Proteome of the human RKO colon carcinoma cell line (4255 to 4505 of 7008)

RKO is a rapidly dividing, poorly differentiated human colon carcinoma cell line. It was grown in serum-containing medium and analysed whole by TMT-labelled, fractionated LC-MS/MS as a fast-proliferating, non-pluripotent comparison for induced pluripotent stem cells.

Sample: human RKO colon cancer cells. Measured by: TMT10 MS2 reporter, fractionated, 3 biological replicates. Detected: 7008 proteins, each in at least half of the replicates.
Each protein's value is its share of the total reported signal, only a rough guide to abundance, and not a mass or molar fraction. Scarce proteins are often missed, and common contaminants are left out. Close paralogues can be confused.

| Rank | Symbol | Abundance (ppm) |
| --- | --- | --- |
| 4255 | INTS2 | 50 |
| 4256 | SCO1 | 50 |
| 4257 | FAM169A | 50 |
| 4258 | ERI1 | 50 |
| 4259 | MEF2D | 50 |
| 4260 | FBRSL1 | 50 |
| 4261 | CAMK2D | 50 |
| 4262 | PLEKHA3 | 50 |
| 4263 | NT5C3B | 50 |
| 4264 | ATP1A3 | 50 |
| 4265 | RNF2 | 50 |
| 4266 | TAF9 | 50 |
| 4267 | MRPL14 | 50 |
| 4268 | TRAM1 | 50 |
| 4269 | MRPS16 | 50 |
| 4270 | TRMT112 | 50 |
| 4271 | ARL6IP5 | 50 |
| 4272 | JUNB | 50 |
| 4273 | GPCPD1 | 50 |
| 4274 | HJURP | 50 |
| 4275 | LANCL1 | 50 |
| 4276 | DMAP1 | 50 |
| 4277 | YRDC | 50 |
| 4278 | MYO1D | 50 |
| 4279 | TRAPPC4 | 50 |
| 4280 | C6orf47 | 50 |
| 4281 | SAMD9 | 50 |
| 4282 | C17orf75 | 50 |
| 4283 | NUP62 | 50 |
| 4284 | SCD | 50 |
| 4285 | LYRM4 | 49 |
| 4286 | CRYZL1 | 49 |
| 4287 | GPAT4 | 49 |
| 4288 | PGM2L1 | 49 |
| 4289 | MARK2 | 49 |
| 4290 | PLEKHM2 | 49 |
| 4291 | PLEKHG3 | 49 |
| 4292 | TRIM14 | 49 |
| 4293 | PKMYT1 | 49 |
| 4294 | MET | 49 |
| 4295 | ATP6V0A2 | 49 |
| 4296 | P4HA2 | 49 |
| 4297 | MAD2L1BP | 49 |
| 4298 | EGFL7 | 49 |
| 4299 | CAP2 | 49 |
| 4300 | DTX3L | 49 |
| 4301 | SGTB | 49 |
| 4302 | NBEAL2 | 49 |
| 4303 | APTX | 49 |
| 4304 | PDE4DIP | 49 |
| 4305 | DCTN6 | 49 |
| 4306 | WFS1 | 49 |
| 4307 | DCAF15 | 49 |
| 4308 | YIPF4 | 49 |
| 4309 | SLC35A4 | 49 |
| 4310 | UBA5 | 49 |
| 4311 | C1D | 49 |
| 4312 | DCUN1D3 | 49 |
| 4313 | CGGBP1 | 49 |
| 4314 | LAMP1 | 49 |
| 4315 | ERLIN1 | 49 |
| 4316 | ANAPC10 | 48 |
| 4317 | SEPTIN6 | 48 |
| 4318 | TTC17 | 48 |
| 4319 | LSM1 | 48 |
| 4320 | GPAA1 | 48 |
| 4321 | ARAP3 | 48 |
| 4322 | USP11 | 48 |
| 4323 | TUBA4A | 48 |
| 4324 | TAF7 | 48 |
| 4325 | RTN1 | 48 |
| 4326 | C19orf25 | 48 |
| 4327 | CHST14 | 48 |
| 4328 | THBS1 | 48 |
| 4329 | CDC42EP1 | 48 |
| 4330 | GABARAPL2 | 48 |
| 4331 | TP53I3 | 48 |
| 4332 | DUS3L | 48 |
| 4333 | SLC25A20 | 48 |
| 4334 | SKA2 | 48 |
| 4335 | COX7A2 | 48 |
| 4336 | GPATCH11 | 48 |
| 4337 | ATP11B | 48 |
| 4338 | TCEAL1 | 48 |
| 4339 | TMEM245 | 48 |
| 4340 | SEC24A | 48 |
| 4341 | MRPL48 | 48 |
| 4342 | HSD17B11 | 48 |
| 4343 | CHCHD4 | 48 |
| 4344 | RAB24 | 48 |
| 4345 | KLC4 | 48 |
| 4346 | DGKZ | 48 |
| 4347 | TUT1 | 48 |
| 4348 | CDCA5 | 48 |
| 4349 | TYW1B/TYW1 | 48 |
| 4350 | PPIP5K2 | 48 |
| 4351 | GLE1 | 48 |
| 4352 | MED22 | 48 |
| 4353 | RAPH1 | 48 |
| 4354 | CBLL1 | 48 |
| 4355 | APOOL | 48 |
| 4356 | FAM76A | 48 |
| 4357 | ATP6V1F | 48 |
| 4358 | H2AC18/H2AC20 | 47 |
| 4359 | NDUFA13 | 47 |
| 4360 | CLU | 47 |
| 4361 | MRPS12 | 47 |
| 4362 | UXS1 | 47 |
| 4363 | PDXK | 47 |
| 4364 | RREB1 | 47 |
| 4365 | SCD5 | 47 |
| 4366 | FKBP7 | 47 |
| 4367 | AKT1S1 | 47 |
| 4368 | DNTTIP1 | 47 |
| 4369 | RUFY3 | 47 |
| 4370 | POMK | 47 |
| 4371 | GOSR2 | 47 |
| 4372 | GON4L | 47 |
| 4373 | NIPSNAP2 | 47 |
| 4374 | PTRH2 | 47 |
| 4375 | NT5C | 47 |
| 4376 | RING1 | 47 |
| 4377 | ZCCHC7 | 47 |
| 4378 | SH2B3 | 47 |
| 4379 | DAD1 | 47 |
| 4380 | AEBP2 | 47 |
| 4381 | ANKZF1 | 47 |
| 4382 | PPP2CB | 47 |
| 4383 | RPUSD4 | 47 |
| 4384 | MED24 | 47 |
| 4385 | TMEM41A | 47 |
| 4386 | TARS2 | 47 |
| 4387 | ZNHIT3 | 46 |
| 4388 | UBE2E1 | 46 |
| 4389 | ACBD6 | 46 |
| 4390 | RRP7A/RRP7BP | 46 |
| 4391 | PEX14 | 46 |
| 4392 | RLIG1 | 46 |
| 4393 | FAM204A | 46 |
| 4394 | VARS2 | 46 |
| 4395 | PDCD6 | 46 |
| 4396 | ATG2A | 46 |
| 4397 | ARHGAP23 | 46 |
| 4398 | FBXL19 | 46 |
| 4399 | UCK1 | 46 |
| 4400 | MPG | 46 |
| 4401 | SCAPER | 46 |
| 4402 | CCDC9 | 46 |
| 4403 | EHD2 | 46 |
| 4404 | SQLE | 46 |
| 4405 | GLB1 | 46 |
| 4406 | DUSP12 | 46 |
| 4407 | SHKBP1 | 46 |
| 4408 | MED20 | 46 |
| 4409 | SPATA20 | 46 |
| 4410 | DAPK1 | 46 |
| 4411 | FLAD1 | 46 |
| 4412 | LSM8 | 46 |
| 4413 | CLSTN1 | 46 |
| 4414 | EIF1AD | 46 |
| 4415 | FBXO21 | 46 |
| 4416 | FIGNL1 | 46 |
| 4417 | TCEAL3/TCEAL6 | 46 |
| 4418 | TMEM179B | 46 |
| 4419 | BACH1 | 46 |
| 4420 | HRAS | 46 |
| 4421 | OBSL1 | 45 |
| 4422 | NEK7 | 45 |
| 4423 | KHDC4 | 45 |
| 4424 | TBC1D24 | 45 |
| 4425 | IFT25 | 45 |
| 4426 | DUSP23 | 45 |
| 4427 | ISCA1 | 45 |
| 4428 | MYSM1 | 45 |
| 4429 | BID | 45 |
| 4430 | NDUFB4 | 45 |
| 4431 | ZKSCAN1 | 45 |
| 4432 | AURKA | 45 |
| 4433 | MGMT | 45 |
| 4434 | TMEM115 | 45 |
| 4435 | CAMLG | 45 |
| 4436 | HMG20A | 45 |
| 4437 | UBE2G2 | 45 |
| 4438 | MCAT | 45 |
| 4439 | REEP4 | 45 |
| 4440 | DGCR8 | 45 |
| 4441 | ZCRB1 | 45 |
| 4442 | RAB8B | 45 |
| 4443 | DOCK9 | 45 |
| 4444 | RPAP1 | 45 |
| 4445 | GPX1 | 45 |
| 4446 | SKIC2 | 45 |
| 4447 | USF2 | 45 |
| 4448 | UBL7 | 45 |
| 4449 | KANK2 | 45 |
| 4450 | KALRN | 45 |
| 4451 | THEM4 | 45 |
| 4452 | NDUFB3 | 45 |
| 4453 | RSPRY1 | 45 |
| 4454 | PHF20L1 | 45 |
| 4455 | CDK8/CDK19 | 45 |
| 4456 | GPN1 | 45 |
| 4457 | PELP1 | 45 |
| 4458 | MT1E | 45 |
| 4459 | USP38 | 44 |
| 4460 | MTERF4 | 44 |
| 4461 | GEMIN8 | 44 |
| 4462 | TMCO1 | 44 |
| 4463 | ATG16L1 | 44 |
| 4464 | TUBGCP5 | 44 |
| 4465 | PANK3 | 44 |
| 4466 | TOP1MT | 44 |
| 4467 | POLB | 44 |
| 4468 | ERGIC1 | 44 |
| 4469 | FAM162A | 44 |
| 4470 | ARPC1B | 44 |
| 4471 | NENF | 44 |
| 4472 | PRCC | 44 |
| 4473 | PYROXD1 | 44 |
| 4474 | KAT8 | 44 |
| 4475 | RCC1L | 44 |
| 4476 | DNAJC19 | 44 |
| 4477 | ZDHHC17 | 44 |
| 4478 | MYO19 | 44 |
| 4479 | SLC20A1 | 44 |
| 4480 | CDKN2AIPNL | 44 |
| 4481 | UBR3 | 44 |
| 4482 | ZFAND6 | 44 |
| 4483 | ZDHHC20 | 44 |
| 4484 | CSTB | 44 |
| 4485 | NOC4L | 44 |
| 4486 | MAN1B1 | 44 |
| 4487 | SUMF2 | 44 |
| 4488 | CHTF18 | 44 |
| 4489 | FGFR1OP2 | 44 |
| 4490 | NME6 | 44 |
| 4491 | PDCD2 | 44 |
| 4492 | TRIM47 | 44 |
| 4493 | COQ3 | 44 |
| 4494 | KMT2B | 44 |
| 4495 | ALDH3A1 | 44 |
| 4496 | POLR1C | 44 |
| 4497 | CNOT8 | 43 |
| 4498 | BRCA2 | 43 |
| 4499 | FARS2 | 43 |
| 4500 | MTG1 | 43 |
| 4501 | LYSMD2 | 43 |
| 4502 | ADD3 | 43 |
| 4503 | ZCCHC17 | 43 |
| 4504 | C2CD4C | 43 |
| 4505 | PHC1 | 43 |